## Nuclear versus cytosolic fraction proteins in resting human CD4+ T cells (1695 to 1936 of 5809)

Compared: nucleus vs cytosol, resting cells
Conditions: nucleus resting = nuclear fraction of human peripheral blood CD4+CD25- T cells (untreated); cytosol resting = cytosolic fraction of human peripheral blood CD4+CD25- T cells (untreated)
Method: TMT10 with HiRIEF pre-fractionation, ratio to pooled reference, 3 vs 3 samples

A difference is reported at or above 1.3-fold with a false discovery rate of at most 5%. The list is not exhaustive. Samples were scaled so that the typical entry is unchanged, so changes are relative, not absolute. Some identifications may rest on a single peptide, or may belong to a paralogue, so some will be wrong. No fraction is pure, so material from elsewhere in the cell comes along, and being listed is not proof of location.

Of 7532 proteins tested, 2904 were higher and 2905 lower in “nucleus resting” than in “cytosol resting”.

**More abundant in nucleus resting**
Serine/arginine-rich splicing factor 1 (SRSF1) [Q07955]: 4.4x, 3/3 agree; RNA-binding protein 26 (RBM26) [Q5T8P6]: 4.4x, 3/3 agree; abhydrolase domain containing 18 (ABHD18) [ENSP00000381937.1]: 4.4x, 2/2 agree; trinucleotide repeat containing 18 (TNRC18) [ENSP00000382452.4]: 4.4x, 2/2 agree; Zinc finger protein 770 (ZNF770) [Q6IQ21]: 4.4x, 2/2 agree; Max-binding protein MNT (MNT) [Q99583]: 4.3x, 3/3 agree; Small ubiquitin-related modifier 1 (SUMO1) [P63165]: 4.3x, 3/3 agree; late endosomal/lysosomal adaptor, MAPK and MTOR activator 4 (LAMTOR4) [ENSP00000477680.1]: 4.3x, 3/3 agree; Lysine-specific demethylase 2B (KDM2B) [Q8NHM5]: 4.3x, 3/3 agree; Protein AF-9 (MLLT3) [P42568]: 4.3x, 3/3 agree; Mediator of RNA polymerase II transcription subunit 13 (MED13) [Q9UHV7]: 4.3x, 3/3 agree; Zinc transporter ZIP9 (SLC39A9) [Q9NUM3]: 4.3x, 2/2 agree; Heterogeneous nuclear ribonucleoprotein K (HNRNPK) [P61978]: 4.3x, 3/3 agree.
Splicing factor 3A subunit 2 (SF3A2) [Q15428]: 4.3x, 3/3 agree; MICOS complex subunit MIC13 (MICOS13) [Q5XKP0]: 4.3x, 3/3 agree; Mitotic spindle assembly checkpoint protein MAD2A (MAD2L1) [Q13257]: 4.3x, 3/3 agree; PHD finger protein 1 (PHF1) [O43189]: 4.3x, 3/3 agree; Splicing factor, suppressor of white-apricot homolog (SFSWAP) [Q12872]: 4.3x, 3/3 agree; MORC family CW-type zinc finger protein 3 (MORC3) [Q14149]: 4.3x, 3/3 agree; DENN domain-containing protein 11 (DENND11) [A4D1U4]: 4.3x, 2/2 agree; Zinc finger MYM-type protein 2 (ZMYM2) [Q9UBW7]: 4.3x, 3/3 agree; LEM domain-containing protein 2 (LEMD2) [Q8NC56]: 4.3x, 3/3 agree; Histone-lysine N-methyltransferase 2D (KMT2D) [O14686]: 4.3x, 3/3 agree; HMG box transcription factor BBX (BBX) [Q8WY36]: 4.3x, 3/3 agree; Retinoblastoma-associated protein (RB1) [P06400]: 4.3x, 3/3 agree; Serine/arginine-rich splicing factor 4 (SRSF4) [Q08170]: 4.3x, 3/3 agree.
Pre-B-cell leukemia transcription factor 2 (PBX2) [P40425]: 4.3x, 3/3 agree; lipase maturation factor 1 (LMF1) [ENSP00000456631.1]: 4.3x, 3/3 agree; Pre-mRNA-splicing factor CWC25 homolog (CWC25) [Q9NXE8]: 4.3x, 3/3 agree; Spectrin beta chain, non-erythrocytic 1 (SPTBN1) [Q01082]: 4.3x, 3/3 agree; zinc finger and SCAN domain containing 25 (ZSCAN25) [ENSP00000262941.7]: 4.3x, 3/3 agree; Polyhomeotic-like protein 2 (PHC2) [Q8IXK0]: 4.2x, 3/3 agree; Cleavage stimulation factor subunit 1 (CSTF1) [Q05048]: 4.2x, 3/3 agree; Transcription factor ETV6 (ETV6) [P41212]: 4.2x, 3/3 agree; Mitochondrial dicarboxylate carrier (SLC25A10) [Q9UBX3]: 4.2x, 3/3 agree; Small nuclear ribonucleoprotein F (SNRPF) [P62306]: 4.2x, 3/3 agree; Mediator of RNA polymerase II transcription subunit 6 (MED6) [O75586]: 4.2x, 3/3 agree; Sphingomyelin phosphodiesterase 4 (SMPD4) [Q9NXE4]: 4.2x, 3/3 agree; SWI/SNF-related matrix-associated actin-dependent regulator of chromatin subfamily A member 2 (SMARCA2) [P51531]: 4.2x, 3/3 agree.
Regulation of nuclear pre-mRNA domain-containing protein 2 (RPRD2) [Q5VT52]: 4.2x, 3/3 agree; E4F transcription factor 1 (E4F1) [ENSP00000457672.1]: 4.2x, 3/3 agree; Host cell factor 2 (HCFC2) [Q9Y5Z7]: 4.2x, 3/3 agree; Zinc finger protein 655 (ZNF655) [Q8N720]: 4.2x, 3/3 agree; PAX interacting protein 1 (PAXIP1) [ENSP00000380376.1]: 4.2x, 3/3 agree; Small ribosomal subunit protein bS21m (MRPS21) [P82921]: 4.2x, 3/3 agree; transcription elongation factor B subunit 3 (TCEB3) [ENSP00000476781.1]: 4.2x, 3/3 agree; Germinal-center associated nuclear protein (MCM3AP) [O60318]: 4.2x, 3/3 agree; Protein NipSnap homolog 1 (NIPSNAP1) [Q9BPW8]: 4.2x, 3/3 agree; Mediator of RNA polymerase II transcription subunit 16 (MED16) [Q9Y2X0]: 4.2x, 3/3 agree; solute carrier family 39 member 1 (SLC39A1) [ENSP00000407717.1]: 4.2x, 2/2 agree; Nucleolar MIF4G domain-containing protein 1 (NOM1) [Q5C9Z4]: 4.2x, 3/3 agree; zinc finger protein 587B (ZNF587B) [ENSP00000469623.1]: 4.2x, 2/2 agree.
HMG box-containing protein 1 (HBP1) [O60381]: 4.2x, 3/3 agree; Transmembrane and coiled-coil domain-containing protein 3 (TMCO3) [Q6UWJ1]: 4.2x, 2/2 agree; MAP3K12 binding inhibitory protein 1 (MBIP) [ENSP00000474583.1]: 4.2x, 3/3 agree; Fatty-acid amide hydrolase 2 (FAAH2) [Q6GMR7]: 4.2x, 2/2 agree; Mediator of RNA polymerase II transcription subunit 25 (MED25) [Q71SY5]: 4.2x, 3/3 agree; Pre-mRNA-splicing factor 38B (PRPF38B) [Q5VTL8]: 4.2x, 3/3 agree; Retinoic acid-induced protein 1 (RAI1) [Q7Z5J4]: 4.2x, 2/2 agree; General transcription factor IIH subunit 4 (GTF2H4) [Q92759]: 4.2x, 3/3 agree; Twinkle mtDNA helicase (TWNK) [Q96RR1]: 4.2x, 2/2 agree; Lysophosphatidic acid receptor 2 (LPAR2) [Q9HBW0]: 4.2x, 2/2 agree; Ribosome biogenesis protein BOP1 (BOP1) [Q14137]: 4.2x, 3/3 agree; WW domain-binding protein 11 (WBP11) [Q9Y2W2]: 4.1x, 3/3 agree; Phospholipid transfer protein C2CD2L (C2CD2L) [O14523]: 4.1x, 3/3 agree.
Nuclear receptor coactivator 6 (NCOA6) [Q14686]: 4.1x, 3/3 agree; Exosome RNA helicase MTR4 (MTREX) [P42285]: 4.1x, 3/3 agree; Thyroid transcription factor 1-associated protein 26 (CCDC59) [Q9P031]: 4.1x, 3/3 agree; CXXC-type zinc finger protein 1 (CXXC1) [Q9P0U4]: 4.1x, 3/3 agree; Small ribosomal subunit protein mS38 (AURKAIP1) [Q9NWT8]: 4.1x, 3/3 agree; Zinc finger CCHC domain-containing protein 7 (ZCCHC7) [Q8N3Z6]: 4.1x, 3/3 agree; Nucleoporin p54 (NUP54) [Q7Z3B4]: 4.1x, 3/3 agree; RNA-binding protein 7 (RBM7) [Q9Y580]: 4.1x, 3/3 agree; G-patch domain containing 4 (GPATCH4) [ENSP00000357215.4]: 4.1x, 3/3 agree; Leucine-rich repeat and WD repeat-containing protein 1 (LRWD1) [Q9UFC0]: 4.1x, 3/3 agree; Coronin-1C (CORO1C) [Q9ULV4]: 4.1x, 3/3 agree; Mineralization regulator ANKH (ANKH) [Q9HCJ1]: 4.1x, 3/3 agree; cytochrome c oxidase assembly factor 5 (COA5) [ENSP00000386934.1]: 4.1x, 3/3 agree.
CGG triplet repeat-binding protein 1 (CGGBP1) [Q9UFW8]: 4.1x, 3/3 agree; Polyglutamine-binding protein 1 (PQBP1) [O60828]: 4.1x, 3/3 agree; Methyl-CpG-binding domain protein 3 (MBD3) [O95983]: 4.1x, 3/3 agree; Set1/Ash2 histone methyltransferase complex subunit ASH2 (ASH2L) [Q9UBL3]: 4.1x, 3/3 agree; Cytochrome c oxidase assembly factor 1 homolog (COA1) [Q9GZY4]: 4.1x, 3/3 agree; Cleavage and polyadenylation specificity factor subunit 7 (CPSF7) [Q8N684]: 4.1x, 3/3 agree; S100P-binding protein (S100PBP) [Q96BU1]: 4.1x, 2/2 agree; PAP associated domain containing 5 (PAPD5) [ENSP00000455837.1]: 4.1x, 3/3 agree; Transcription factor Sp2 (SP2) [Q02086]: 4x, 3/3 agree; Hydroxyacyl-thioester dehydratase type 2, mitochondrial (ENSP00000477762.1): 4x, 3/3 agree; Nucleoporin Nup37 (NUP37) [Q8NFH4]: 4x, 3/3 agree; S1 RNA-binding domain-containing protein 1 (SRBD1) [Q8N5C6]: 4x, 3/3 agree; DNA (cytosine-5)-methyltransferase 1 (DNMT1) [P26358]: 4x, 3/3 agree.
E3 ubiquitin-protein ligase Hakai (CBLL1) [Q75N03]: 4x, 3/3 agree; spectrin alpha, non-erythrocytic 1 (SPTAN1) [ENSP00000487444.1]: 4x, 3/3 agree; Actin-related protein 8 (ACTR8) [Q9H981]: 4x, 3/3 agree; U2 small nuclear ribonucleoprotein A' (SNRPA1) [P09661]: 4x, 3/3 agree; REST corepressor 3 (RCOR3) [Q9P2K3]: 4x, 3/3 agree; Splicing factor 3A subunit 3 (SF3A3) [Q12874]: 4x, 3/3 agree; Zinc finger protein 644 (ZNF644) [Q9H582]: 4x, 3/3 agree; Zinc finger and BTB domain-containing protein 24 (ZBTB24) [O43167]: 4x, 3/3 agree; Death domain-associated protein 6 (DAXX) [Q9UER7]: 4x, 3/3 agree; family with sequence similarity 175 member A (FAM175A) [ENSP00000426763.1]: 4x, 3/3 agree; Glycerol-3-phosphate acyltransferase 3 (GPAT3) [Q53EU6]: 4x, 3/3 agree; Cathepsin G (CTSG) [P08311]: 4x, 3/3 agree; Protein Aster-A (GRAMD1A) [Q96CP6]: 4x, 3/3 agree.
Bystin (BYSL) [Q13895]: 4x, 3/3 agree; T cell receptor alpha variable 23/delta variable 6 (TRAV23DV6) [A0A075B6W5]: 4x, 2/2 agree; Splicing factor 3B subunit 2 (SF3B2) [Q13435]: 4x, 3/3 agree; Cleavage and polyadenylation specificity factor subunit 3 (CPSF3) [Q9UKF6]: 4x, 3/3 agree; ETS-related transcription factor Elf-2 (ELF2) [Q15723]: 4x, 3/3 agree; Large ribosomal subunit protein bL34m (MRPL34) [Q9BQ48]: 4x, 3/3 agree; N-glycosylase/DNA lyase (OGG1) [O15527]: 4x, 3/3 agree; Translation factor GUF1, mitochondrial (GUF1) [Q8N442]: 4x, 3/3 agree; ATP-dependent RNA helicase DDX24 (DDX24) [Q9GZR7]: 3.9x, 3/3 agree; Origin recognition complex subunit 5 (ORC5) [O43913]: 3.9x, 3/3 agree; Nibrin (NBN) [O60934]: 3.9x, 3/3 agree; ENSP00000477208.1: 3.9x, 3/3 agree; Small ribosomal subunit protein uS12m (MRPS12) [O15235]: 3.9x, 3/3 agree.
Heterogeneous nuclear ribonucleoprotein D0 (HNRNPD) [Q14103]: 3.9x, 3/3 agree; CD320 antigen (CD320) [Q9NPF0]: 3.9x, 2/2 agree; Transcriptional adapter 2-beta (TADA2B) [Q86TJ2]: 3.9x, 3/3 agree; AT-rich interactive domain-containing protein 3B (ARID3B) [Q8IVW6]: 3.9x, 3/3 agree.

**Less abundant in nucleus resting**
coiled-coil domain containing 93 (CCDC93) [ENSP00000324135.5]: 4x, 3/3 agree; Ankyrin repeat and SAM domain-containing protein 1A (ANKS1A) [Q92625]: 4x, 3/3 agree; Dihydropyrimidine dehydrogenase [NADP(+)] (DPYD) [Q12882]: 4x, 3/3 agree; Translationally-controlled tumor protein (TPT1) [P13693]: 4x, 3/3 agree; N-acylneuraminate-9-phosphatase (NANP) [Q8TBE9]: 4x, 3/3 agree; EH domain-containing protein 4 (EHD4) [Q9H223]: 4x, 3/3 agree; Fructosamine-3-kinase (FN3K) [Q9H479]: 4x, 3/3 agree; formin binding protein 1 (FNBP1) [ENSP00000389117.3]: 4x, 3/3 agree; Glutaredoxin-3 (GLRX3) [O76003]: 4x, 3/3 agree; uracil phosphoribosyltransferase homolog (UPRT) [ENSP00000434037.1]: 4x, 2/2 agree; Cullin-associated NEDD8-dissociated protein 1 (CAND1) [Q86VP6]: 4x, 3/3 agree; Charged multivesicular body protein 3 (CHMP3) [Q9Y3E7]: 4x, 2/2 agree; Ataxin-2-like protein (ATXN2L) [Q8WWM7]: 4x, 3/3 agree; Echinoderm microtubule-associated protein-like 2 (EML2) [O95834]: 3.9x, 3/3 agree; Protein phosphatase 1F (PPM1F) [P49593]: 3.9x, 3/3 agree; Epidermal growth factor receptor kinase substrate 8-like protein 2 (EPS8L2) [Q9H6S3]: 3.9x, 2/2 agree; eukaryotic translation initiation factor 2B subunit epsilon (EIF2B5) [ENSP00000273783.3]: 3.9x, 3/3 agree; Protein FAN (NSMAF) [Q92636]: 3.9x, 3/3 agree.
Serine/threonine-protein phosphatase 6 catalytic subunit (PPP6C) [O00743]: 3.9x, 3/3 agree; Dynein axonemal assembly factor 5 (DNAAF5) [Q86Y56]: 3.9x, 3/3 agree; Bifunctional glutamate/proline--tRNA ligase (EPRS1) [P07814]: 3.9x, 3/3 agree; Vacuolar protein sorting-associated protein 26B (VPS26B) [Q4G0F5]: 3.9x, 3/3 agree; Proteasome subunit alpha type-6 (PSMA6) [P60900]: 3.9x, 3/3 agree; Thioredoxin-like protein 1 (TXNL1) [O43396]: 3.9x, 3/3 agree; FAS-associated factor 1 (FAF1) [Q9UNN5]: 3.9x, 3/3 agree; vesicle trafficking 1 (VTA1) [ENSP00000481525.1]: 3.9x, 3/3 agree; RanBP-type and C3HC4-type zinc finger-containing protein 1 (RBCK1) [Q9BYM8]: 3.9x, 3/3 agree; MAPK regulated corepressor interacting protein 1 (MCRIP1) [ENSP00000459769.1]: 3.9x, 3/3 agree; Testin (TES) [Q9UGI8]: 3.9x, 3/3 agree; chromosome 15 open reading frame 41 (C15orf41) [ENSP00000457227.1]: 3.9x, 3/3 agree; Moesin (MSN) [P26038]: 3.9x, 3/3 agree; Phenylalanine--tRNA ligase alpha subunit (FARSA) [Q9Y285]: 3.9x, 3/3 agree; Adenosylhomocysteinase 3 (AHCYL2) [Q96HN2]: 3.9x, 2/2 agree; Tetratricopeptide repeat protein 4 (TTC4) [O95801]: 3.9x, 3/3 agree; UBX domain-containing protein 6 (UBXN6) [Q9BZV1]: 3.9x, 3/3 agree; Dipeptidyl peptidase 9 (DPP9) [Q86TI2]: 3.9x, 3/3 agree.
Platelet-activating factor acetylhydrolase IB subunit alpha2 (PAFAH1B2) [P68402]: 3.9x, 3/3 agree; Serine/threonine-protein phosphatase 6 regulatory ankyrin repeat subunit A (ANKRD28) [O15084]: 3.9x, 3/3 agree; Tubulin-specific chaperone cofactor E-like protein (TBCEL) [Q5QJ74]: 3.9x, 3/3 agree; T-complex protein 1 subunit beta (CCT2) [P78371]: 3.9x, 3/3 agree; Asparagine synthetase [glutamine-hydrolyzing] (ASNS) [P08243]: 3.9x, 3/3 agree; bolA family member 2B (BOLA2B) [ENSP00000306752.4]: 3.9x, 3/3 agree; Actin-related protein 10 (ACTR10) [Q9NZ32]: 3.9x, 3/3 agree; Cytosolic iron-sulfur assembly component 2A (CIAO2A) [Q9H5X1]: 3.9x, 3/3 agree; Methylthioribose-1-phosphate isomerase (MRI1) [Q9BV20]: 3.9x, 3/3 agree; BLOC-2 complex member HPS5 (HPS5) [Q9UPZ3]: 3.9x, 3/3 agree; Acetyl-CoA carboxylase 1 (ACACA) [Q13085]: 3.9x, 3/3 agree; Ectopic P granules protein 5 homolog (EPG5) [Q9HCE0]: 3.9x, 3/3 agree; Glycogen phosphorylase, brain form (PYGB) [P11216]: 3.9x, 3/3 agree; Calcium-binding protein 39 (CAB39) [Q9Y376]: 3.9x, 3/3 agree; nucleosome assembly protein 1 like 1 (NAP1L1) [ENSP00000448764.1]: 3.9x, 3/3 agree; protein phosphatase 6 regulatory subunit 3 (PPP6R3) [ENSP00000265637.4]: 3.9x, 3/3 agree; T-complex protein 1 subunit zeta (CCT6A) [P40227]: 3.9x, 3/3 agree; WASH complex subunit 2A (WASHC2A) [Q641Q2]: 3.9x, 3/3 agree.
elongator acetyltransferase complex subunit 4 (ELP4) [ENSP00000298937.8]: 3.9x, 3/3 agree; Vacuolar protein sorting-associated protein 35 (VPS35) [Q96QK1]: 3.9x, 3/3 agree; T-complex protein 1 subunit theta (CCT8) [P50990]: 3.9x, 3/3 agree; Uncharacterized protein KIAA0930 (KIAA0930) [Q6ICG6]: 3.9x, 2/2 agree; Huntingtin-interacting protein K (HYPK) [Q9NX55]: 3.9x, 3/3 agree; E3 ubiquitin-protein ligase XIAP (XIAP) [P98170]: 3.9x, 3/3 agree; arginyltransferase 1 (ATE1) [ENSP00000440881.1]: 3.9x, 3/3 agree; Serine/threonine-protein kinase PAK 1 (PAK1) [Q13153]: 3.9x, 3/3 agree; Mannose-1-phosphate guanylyltransferase catalytic subunit beta (GMPPB) [Q9Y5P6]: 3.9x, 3/3 agree; Hsp90 co-chaperone Cdc37 (CDC37) [Q16543]: 3.9x, 3/3 agree; Gamma-enolase (ENO2) [P09104]: 3.9x, 3/3 agree; Methionine adenosyltransferase 2 subunit beta (MAT2B) [Q9NZL9]: 3.9x, 3/3 agree; Alpha-ketoglutarate-dependent dioxygenase FTO (FTO) [Q9C0B1]: 3.9x, 3/3 agree; Protein transport protein Sec24C (SEC24C) [P53992]: 3.9x, 3/3 agree; Multifunctional protein CAD (CAD) [P27708]: 3.9x, 3/3 agree; Vacuolar protein sorting-associated protein 33B (VPS33B) [Q9H267]: 3.9x, 3/3 agree; hematological and neurological expressed 1-like (HN1L) [ENSP00000372157.4]: 3.9x, 3/3 agree; Multivesicular body subunit 12A (MVB12A) [Q96EY5]: 3.9x, 3/3 agree.
5'-nucleotidase, cytosolic IIIA (NT5C3A) [ENSP00000379456.2]: 3.9x, 3/3 agree; abl interactor 1 (ABI1) [ENSP00000439646.2]: 3.9x, 3/3 agree; Proteasome assembly chaperone 4 (PSMG4) [Q5JS54]: 3.9x, 3/3 agree; 6-phosphogluconolactonase (PGLS) [O95336]: 3.9x, 3/3 agree; Fatty acid synthase (FASN) [P49327]: 3.9x, 3/3 agree; TIR domain-containing adapter molecule 1 (TICAM1) [Q8IUC6]: 3.9x, 3/3 agree; Rab proteins geranylgeranyltransferase component A 1 (CHM) [P24386]: 3.9x, 3/3 agree; Phosphatidylinositol-3,5-bisphosphate 3-phosphatase MTMR6 (MTMR6) [Q9Y217]: 3.9x, 3/3 agree; TBC1 domain family member 2B (TBC1D2B) [Q9UPU7]: 3.9x, 3/3 agree; septin 8 (SEPT8) [ENSP00000483876.1]: 3.9x, 3/3 agree; Ras and Rab interactor 3 (RIN3) [Q8TB24]: 3.9x, 3/3 agree; Galactose-1-phosphate uridylyltransferase (GALT) [P07902]: 3.9x, 3/3 agree; Armadillo repeat-containing protein 6 (ARMC6) [Q6NXE6]: 3.9x, 3/3 agree; Ubiquitin-like modifier-activating enzyme 6 (UBA6) [A0AVT1]: 3.9x, 3/3 agree; N-terminal Xaa-Pro-Lys N-methyltransferase 1 (NTMT1) [Q9BV86]: 3.9x, 3/3 agree; Rho GTPase activating protein 35 (ARHGAP35) [ENSP00000385720.2]: 3.9x, 3/3 agree; Mitogen-activated protein kinase 8 (MAPK8) [P45983]: 3.9x, 3/3 agree; Proteasome subunit alpha type-5 (PSMA5) [P28066]: 3.9x, 3/3 agree.
Vacuolar protein sorting-associated protein 51 homolog (VPS51) [Q9UID3]: 3.9x, 3/3 agree; Glucosamine 6-phosphate N-acetyltransferase (GNPNAT1) [Q96EK6]: 3.9x, 3/3 agree; Importin-11 (IPO11) [Q9UI26]: 3.9x, 3/3 agree; F-box/WD repeat-containing protein 2 (FBXW2) [Q9UKT8]: 3.9x, 3/3 agree; Ribosomal protein S6 kinase alpha-1 (RPS6KA1) [Q15418]: 3.9x, 3/3 agree; Bis(5'-nucleosyl)-tetraphosphatase [asymmetrical] (NUDT2) [P50583]: 3.8x, 3/3 agree; NSFL1 cofactor p47 (NSFL1C) [Q9UNZ2]: 3.8x, 3/3 agree; Amyloid beta A4 precursor protein-binding family B member 1-interacting protein (APBB1IP) [Q7Z5R6]: 3.8x, 3/3 agree; Heat shock 70 kDa protein 4 (HSPA4) [P34932]: 3.8x, 3/3 agree; Talin-1 (TLN1) [Q9Y490]: 3.8x, 3/3 agree; Protein transport protein Sec24A (SEC24A) [O95486]: 3.8x, 3/3 agree; Methionine synthase reductase (MTRR) [Q9UBK8]: 3.8x, 3/3 agree; tRNA (guanine-N(7)-)-methyltransferase non-catalytic subunit WDR4 (WDR4) [P57081]: 3.8x, 3/3 agree; Exocyst complex component 2 (EXOC2) [Q96KP1]: 3.8x, 3/3 agree; Protein mono-ADP-ribosyltransferase PARP4 (PARP4) [Q9UKK3]: 3.8x, 3/3 agree; BH3 interacting domain death agonist (BID) [ENSP00000382674.3]: 3.8x, 3/3 agree; eukaryotic translation initiation factor 3 subunit I (EIF3I) [ENSP00000362688.1]: 3.8x, 3/3 agree; isoamyl acetate-hydrolyzing esterase 1 homolog (IAH1) [ENSP00000419807.1]: 3.8x, 3/3 agree.
Stromal membrane-associated protein 2 (SMAP2) [Q8WU79]: 3.8x, 3/3 agree; annexin A3 (ANXA3) [ENSP00000421015.2]: 3.8x, 3/3 agree; Inositol hexakisphosphate and diphosphoinositol-pentakisphosphate kinase 2 (PPIP5K2) [O43314]: 3.8x, 3/3 agree; Alpha-galactosidase A (GLA) [P06280]: 3.8x, 3/3 agree; Eukaryotic translation initiation factor 3 subunit E (EIF3E) [P60228]: 3.8x, 3/3 agree; Exportin-7 (XPO7) [Q9UIA9]: 3.8x, 3/3 agree; F-BAR and double SH3 domains protein 1 (FCHSD1) [Q86WN1]: 3.8x, 3/3 agree; von Willebrand factor A domain-containing protein 5A (VWA5A) [O00534]: 3.8x, 3/3 agree; Na(+)/H(+) exchange regulatory cofactor NHE-RF1 (NHERF1) [O14745]: 3.8x, 3/3 agree; Riboflavin kinase (RFK) [Q969G6]: 3.8x, 3/3 agree; Dual specificity mitogen-activated protein kinase kinase 4 (MAP2K4) [P45985]: 3.8x, 3/3 agree; Deubiquitinating protein VCPIP1 (VCPIP1) [Q96JH7]: 3.8x, 3/3 agree; Isochorismatase domain-containing protein 1 (ISOC1) [Q96CN7]: 3.8x, 3/3 agree.